# C4B63_7g234 (Signal recognition particle subunit SRP68) in Trypanosoma cruzi [A0A2V2VWM4]

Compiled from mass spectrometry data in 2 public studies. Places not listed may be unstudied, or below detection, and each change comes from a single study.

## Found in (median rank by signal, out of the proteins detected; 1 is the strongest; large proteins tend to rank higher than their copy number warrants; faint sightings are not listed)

cultured cells	rank 770 of 3200 (1 study)
cultured cells (Trypanosoma cruzi with Rattus norvegicus)	rank 1200 of 3100 (1 study)
trypomastigotes	rank 1400 of 2300 (1 study)

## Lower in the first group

Trypanosoma cruzi Sylvio X10 amastigotes purified from infected H9-C2 cardiomyocyte cultures vs Trypanosoma cruzi Sylvio X10 epimastigotes from axenic culture; amastigotes vs epimastigotes: 1.7x (n=4)